== TG 16:0_15:0_15:0 ==

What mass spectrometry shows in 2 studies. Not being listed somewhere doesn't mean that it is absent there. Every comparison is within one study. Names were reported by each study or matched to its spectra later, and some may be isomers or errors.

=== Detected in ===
blood plasma (Homo sapiens): 1 study
lung (Mus musculus): 1 study
lung (Mus musculus with Mycobacterium tuberculosis): 1 study